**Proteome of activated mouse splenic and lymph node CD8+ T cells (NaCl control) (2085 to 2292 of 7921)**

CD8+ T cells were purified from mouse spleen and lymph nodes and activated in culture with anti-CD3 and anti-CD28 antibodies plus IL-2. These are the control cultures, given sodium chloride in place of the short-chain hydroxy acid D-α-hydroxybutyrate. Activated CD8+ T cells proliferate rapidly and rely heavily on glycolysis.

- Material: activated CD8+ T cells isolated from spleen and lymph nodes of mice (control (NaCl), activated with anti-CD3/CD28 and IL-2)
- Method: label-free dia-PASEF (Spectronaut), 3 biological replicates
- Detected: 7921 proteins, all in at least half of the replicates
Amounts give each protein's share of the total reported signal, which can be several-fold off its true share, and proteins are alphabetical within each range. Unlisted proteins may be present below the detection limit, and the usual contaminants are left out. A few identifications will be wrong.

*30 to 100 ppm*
AP2-associated protein kinase 1 (Aak1) [Q3UHJ0]; Actin-binding LIM protein 1 (Ablim1) [E9Q9C7]; Medium-chain specific acyl-CoA dehydrogenase, mitochondrial (Acadm) [P45952]; Gamma-adducin (Add3) [Q9QYB5]; AMP deaminase 2 (Ampd2) [Q9DBT5]; Ankyrin repeat and KH domain-containing 1 (Ankhd1) [E9PUR0]; AP-1 complex subunit gamma-like 2 (Ap1g2) [O88512]; AP-2 complex subunit alpha-2 (Ap2a2) [P17427]; Ubiquitin-like-conjugating enzyme ATG3 (Atg3) [Q9CPX6]; Ubiquitin-like modifier-activating enzyme ATG7 (Atg7) [Q9D906]; ATP synthase F(0) complex subunit f, mitochondrial (Atp5mf) [P56135]; ATP synthase peripheral stalk subunit b, mitochondrial (Atp5pb) [Q9CQQ7]; Transcriptional regulator ATRX (Atrx) [Q61687]; BPTF-associated chromatin complex component 1 (Bacc1) [Q9DCT6]; BAG family molecular chaperone regulator 2 (Bag2) [Q91YN9]; Brain acid soluble protein 1 (Basp1) [Q91XV3]; Biorientation of chromosomes in cell division protein 1-like 1 (Bod1l) [E9Q6J5]; 18S rRNA (guanine-N(7))-methyltransferase (Bud23) [Q9CY21]; E3 ubiquitin-protein ligase CBL (Cbl) [P22682]; Coiled-coil domain-containing protein 137 (Ccdc137) [Q8R0K4]; Coiled-coil domain-containing protein 186 (Ccdc186) [Q8C9S4]; Coiled-coil domain-containing protein 86 (Ccdc86) [Q9JJ89].
Cyclin-L2 (Ccnl2) [Q9JJA7]; Cyclin-T1 (Ccnt1) [Q9QWV9]; CD226 antigen (Cd226) [Q8K4F0]; Centrosomal protein of 170 kDa (Cep170) [Q6A065]; Centrosomal protein 43 (Cep43) [Q66JX5]; Craniofacial development protein 1 (Cfdp1) [O88271]; Chromatin assembly factor 1 subunit B (Chaf1b) [Q9D0N7]; Chromatin target of PRMT1 protein (Chtop) [Q9CY57]; Probable cytosolic iron-sulfur protein assembly protein CIAO1 (Ciao1) [Q99KN2]; Creatine kinase B-type (Ckb) [Q04447]; Dual specificity protein kinase CLK3 (Clk3) [O35492]; COX assembly mitochondrial protein homolog (Cmc1) [Q9CPZ8]; CKLF-like MARVEL transmembrane domain-containing protein 6 (Cmtm6) [Q9CZ69]; Cap-specific mRNA (nucleoside-2'-O-)-methyltransferase 1 (Cmtr1) [Q9DBC3]; Conserved oligomeric Golgi complex subunit 6 (Cog6) [A0A0R4J0L5]; Coronin-7 (Coro7) [Q9D2V7]; Copine-1 (Cpne1) [Q8C166]; Cysteine-rich protein 2 (Crip2) [Q9DCT8]; C-terminal-binding protein 1 (Ctbp1) [O88712]; Cystathionine gamma-lyase (Cth) [Q8VCN5]; DCN1-like protein 1 (Dcun1d1) [Q9QZ73]; Probable ATP-dependent RNA helicase DDX10 (Ddx10) [Q80Y44].
Probable ATP-dependent RNA helicase DDX41 (Ddx41) [Q91VN6]; Probable ATP-dependent RNA helicase DDX52 (Ddx52) [Q8K301]; 2,4-dienoyl-CoA reductase [(3E)-enoyl-CoA-producing], mitochondrial (Decr1) [Q9CQ62]; ATP-dependent RNA helicase DHX30 (Dhx30) [Q99PU8]; RNA helicase (Dhx38) [Q80X98]; Disks large-associated protein 5 (Dlgap5) [A0A0R4J0G7]; Dedicator of cytokinesis protein 10 (Dock10) [Q8BZN6]; Dynein light chain Tctex-type 1 (Dynlt1) [P51807]; ETS-related transcription factor Elf-1 (Elf1) [Q60775]; ER membrane protein complex subunit 1 (Emc1) [Q8C7X2]; Protein FAM162A (Fam162a) [Q9D6U8]; NADPH:adrenodoxin oxidoreductase, mitochondrial (Fdxr) [Q61578]; Forkhead box protein K1 (Foxk1) [P42128]; Galactose mutarotase (Galm) [Q8K157]; 2-amino-3-ketobutyrate coenzyme A ligase, mitochondrial (Gcat) [O88986]; Gem-associated protein 7 (Gemin7) [Q9CWY4]; Beta-galactosidase (Glb1) [P23780]; Guanine nucleotide-binding protein G(I)/G(S)/G(T) subunit beta-1 (Gnb1) [P62874]; Guanine nucleotide-binding protein-like 1 (Gnl1) [P36916]; Glycogenin-1 (Gyg1) [Q9R062]; Histone deacetylase 7 (Hdac7) [Q8C2B3]; Hepatocyte growth factor-regulated tyrosine kinase substrate (Hgs) [Q99LI8].
High mobility group nucleosome-binding domain-containing protein 5 (Hmgn5) [Q9JL35]; Isocitrate dehydrogenase [NADP], mitochondrial (Idh2) [P54071]; Inhibitor of growth protein 5 (Ing5) [Q9D8Y8]; Type II inositol 1,4,5-trisphosphate 5-phosphatase (Inpp5b) [Q8K337]; Integrator complex subunit 3 (Ints3) [Q7TPD0]; Interferon regulatory factor 8 (Irf8) [P23611]; Iron-sulfur cluster assembly 2 homolog, mitochondrial (Isca2) [Q9DCB8]; Interferon-stimulated 20 kDa exonuclease-like 2 (Isg20l2) [Q3U1G5]; Chromosome-associated kinesin KIF4 (Kif4) [P33174]; Kinesin-like protein KIFC1 (Kifc1) [Q9QWT9]; DNA/RNA-binding protein KIN17 (Kin) [Q8K339]; GTPase KRas (Kras) [P32883]; Protein KTI12 homolog (Kti12) [Q9D1R2]; Endoribonuclease LACTB2 (Lactb2) [Q99KR3]; La-related protein 4B (Larp4b) [Q6A0A2]; LIM domain-containing protein 1 (Limd1) [Q9QXD8]; LIM and senescent cell antigen-like-containing domain protein (Lims1) [A0A0R4J005]; Prelamin-A/C (Lmna) [P48678]; Leucine-rich repeat and WD repeat-containing protein 1 (LRWD1) [Q8BUI3]; U6 snRNA-associated Sm-like protein LSm7 (Lsm7) [Q9CQQ8]; Microtubule-associated protein 1B (Map1b) [P14873]; Dual specificity mitogen-activated protein kinase kinase 2 (Map2k2) [Q63932].
Dual specificity mitogen-activated protein kinase kinase 4 (Map2k4) [P47809]; MAP7 domain-containing protein 1 (Map7d1) [A2AJI0]; Mini-chromosome maintenance complex-binding protein (Mcmbp) [Q8R3C0]; Mediator of RNA polymerase II transcription subunit 1 (Med1) [Q925J9]; MORC family CW-type zinc finger protein 3 (Morc3) [F7BJB9]; M-phase phosphoprotein 6 (Mphosph6) [Q9D1Q1]; 55 kDa erythrocyte membrane protein (Mpp1) [P70290]; Large ribosomal subunit protein uL23m (Mrpl23) [O35972]; Large ribosomal subunit protein mL50 (Mrpl50) [Q8VDT9]; Large ribosomal subunit protein mL53 (Mrpl53) [Q9D1H8]; Small ribosomal subunit protein mS26 (Mrps26) [Q80ZS3]; Small ribosomal subunit protein mS33 (Mrps33) [Q9D2R8]; Small ribosomal subunit protein uS5m (Mrps5) [Q99N87]; Ribosome-recycling factor, mitochondrial (Mrrf) [Q9D6S7]; Mitochondrial carrier homolog 2 (Mtch2) [Q791V5]; Poly(A) RNA polymerase, mitochondrial (Mtpap) [Q9D0D3]; N-alpha-acetyltransferase 30 (Naa30) [Q8CES0]; Protein NDRG1 (Ndrg1) [Q62433]; NADH dehydrogenase [ubiquinone] 1 alpha subcomplex subunit 13 (Ndufa13) [Q9ERS2]; NADH dehydrogenase [ubiquinone] 1 alpha subcomplex subunit 5 (Ndufa5) [Q9CPP6]; Adaptin ear-binding coat-associated protein 2 (Necap2) [Q9D1J1]; Negative elongation factor A (Nelfa) [Q8BG30].
Negative elongation factor B (Nelfb) [Q8C4Y3]; Nuclear factor of activated T-cells, cytoplasmic 2 (Nfatc2) [Q60591]; NF-kappa-B inhibitor beta (Nfkbib) [Q60778]; Protein NipSnap homolog 1 (Nipsnap1) [O55125]; Neurolysin, mitochondrial (Nln) [Q91YP2]; H/ACA ribonucleoprotein complex subunit 3 (Nop10) [Q9CQS2]; Ribosome biogenesis protein NOP53 (Nop53) [Q8BTX4]; Nardilysin (Nrdc) [Q8BHG1]; N-terminal Xaa-Pro-Lys N-methyltransferase 1 (Ntmt1) [Q8R2U4]; Cytosolic Fe-S cluster assembly factor NUBP2 (Nubp2) [Q9R061]; PCI domain-containing protein 2 (Pcid2) [Q8BFV2]; Phosphoenolpyruvate carboxykinase [GTP], mitochondrial (Pck2) [Q8BH04]; PCNA-associated factor (Pclaf) [Q9CQX4]; Programmed cell death protein 2 (Pdcd2) [P46718]; 2',5'-phosphodiesterase 12 (Pde12) [Q3TIU4]; [Pyruvate dehydrogenase (acetyl-transferring)] kinase isozyme 1, mitochondrial (Pdk1) [Q8BFP9]; Sister chromatid cohesion protein PDS5 homolog B (Pds5b) [Q4VA53]; Phosphorylated adapter RNA export protein (Phax) [Q9JJT9]; Protein PML (Pml) [Q60953]; DNA polymerase delta subunit 3 (Pold3) [Q9EQ28]; DNA-directed RNA polymerase I subunit RPA49 (Polr1e) [Q8K202]; Protein phosphatase 1B (Ppm1b) [P36993].
Protein phosphatase methylesterase 1 (Ppme1) [Q8BVQ5]; Neurabin-2 (Ppp1r9b) [Q6R891]; Serine/threonine-protein phosphatase 2A 56 kDa regulatory subunit (Ppp2r5d) [Q7TNL5]; Serine/threonine-protein phosphatase 2B catalytic subunit beta isoform (Ppp3cb) [P48453]; Serine/threonine-protein phosphatase 4 regulatory subunit 3A (Ppp4r3a) [E9Q481]; Pre-mRNA-splicing factor 38A (Prpf38a) [Q4FK66]; Prosaposin (Psap) [E9PZ00]; Proteasome subunit beta type-10 (Psmb10) [O35955]; Proline-serine-threonine phosphatase-interacting protein 1 (Pstpip1) [A0A0R4J0P5]; Prostaglandin reductase 2 (Ptgr2) [Q8VDQ1]; Peptidyl-tRNA hydrolase 2, mitochondrial (Ptrh2) [Q8R2Y8]; Pumilio homolog 1 (Pum1) [Q80U78]; Pyrroline-5-carboxylate reductase 3 (Pycr3) [Q9DCC4]; Rab GTPase-binding effector protein 2 (Rabep2) [Q91WG2]; RNA-binding protein 12 (Rbm12) [Q8R4X3]; RNA-binding protein 38 (Rbm38) [Q62176]; RNA exonuclease 4 (Rexo4) [Q6PAQ4]; Replication factor C subunit 1 (Rfc1) [P35601]; Ribonuclease H2 subunit B (Rnaseh2b) [Q80ZV0]; Rho-associated protein kinase 1 (Rock1) [P70335]; Ras-related protein R-Ras2 (Rras2) [P62071]; Reticulon-3 (Rtn3) [Q9ES97].
Protein S100-A11 (S100a11) [P50543]; Phosphatidylinositol-3-phosphatase SAC1 (Sacm1l) [Q9EP69]; SAP30-binding protein (Sap30bp) [Q02614]; Serpin B6 (Serpinb6) [Q60854]; Histone-lysine N-methyltransferase SETD7 (Setd7) [Q8VHL1]; SH3 domain-binding protein 1 (Sh3bp1) [P55194]; Endophilin-B1 (Sh3glb1) [Q9JK48]; Signal-induced proliferation-associated protein 1 (Sipa1) [E9Q0Y4]; Mitochondrial 2-oxoglutarate/malate carrier protein (Slc25a11) [Q9CR62]; Electrogenic aspartate/glutamate antiporter SLC25A13, mitochondrial (Slc25a13) [Q9QXX4]; Schlafen family member 2 (Slfn2) [Q9Z0I6]; STE20-like serine/threonine-protein kinase (Slk) [O54988]; SAFB-like transcription modulator (Sltm) [Q8CH25]; Pre-mRNA-splicing factor SLU7 (Slu7) [Q8BHJ9]; Protein-lysine N-trimethyltransferase SMYD5 (Smyd5) [Q3TYX3]; C-Jun-amino-terminal kinase-interacting protein 4 (Spag9) [Q58A65]; Signal peptidase complex subunit 2 (Spcs2) [Q9CYN2]; Cohesin subunit SA-2 (Stag2) [O35638]; StAR-related lipid transfer protein 4 (Stard4) [Q80SX0]; Striatin-3 (Strn3) [Q9ERG2]; Dolichyl-diphosphooligosaccharide--protein glycosyltransferase subunit STT3A (Stt3a) [P46978]; ATP-dependent RNA helicase SUPV3L1, mitochondrial (Supv3l1) [Q80YD1].
F-box-like/WD repeat-containing protein TBL1X (Tbl1x) [Q9QXE7]; FAST kinase domain-containing protein 4 (Tbrg4) [Q91YM4]; Testis-expressed protein 10 (Tex10) [Q3URQ0]; PB1 domain-containing protein (Tfg) [Q9D828]; Transforming growth factor beta-1 proprotein (Tgfb1) [P04202]; THO complex subunit 2 (Thoc2) [B1AZI6]; Translation machinery-associated protein 16 (Tma16) [Q9CR02]; Lamina-associated polypeptide 2, isoforms alpha/zeta (Tmpo) [Q61033]; Tumor necrosis factor receptor superfamily member 18 (Tnfrsf18) [O35714]; Tumor necrosis factor receptor superfamily member 4 (Tnfrsf4) [P47741]; Secreted CD137 antigen (Tnfrsf9) [Q8R037]; Targeting protein for Xklp2 (Tpx2) [A2APB8]; Trafficking protein particle complex subunit 3 (Trappc3) [O55013]; E3 ubiquitin-protein ligase TRIP12 (Trip12) [G5E870]; Tubulin--tyrosine ligase-like protein 12 (Ttll12) [Q3UDE2]; Twinkle mtDNA helicase (Twnk) [Q8CIW5]; Thioredoxin-like protein 4A (Txnl4a) [P83877]; (E3-independent) E2 ubiquitin-conjugating enzyme UBE2O (Ube2o) [Q6ZPJ3]; Protein unc-13 homolog D (Unc13d) [B2RUP2]; Ubiquitin carboxyl-terminal hydrolase 33 (Usp33) [Q8R5K2]; U3 small nucleolar RNA-associated protein 25 homolog (Utp25) [Q8BTT6]; Protein UXT (Uxt) [Q9WTZ0].
Vesicle-associated membrane protein 3 (Vamp3) [P63024]; WW domain-binding protein 2 (Wbp2) [P97765]; WD repeat-containing protein 26 (Wdr26) [A0A494BB75]; WD repeat-containing protein 46 (Wdr46) [Q9Z0H1]; tRNA (34-2'-O)-methyltransferase regulator WDR6 (Wdr6) [Q99ME2]; Exportin-4 (Xpo4) [A0A0R4J254]; Zinc finger RNA-binding protein (Zfr) [O88532]; Cytoplasmic 60S subunit biogenesis factor ZNF622 (Znf622) [Q91VY9]; Zinc finger protein 830 (Znf830) [Q8R1N0]; Zinc-regulated GTPase metalloprotein activator 1 (Zng1) [Q8VEH6].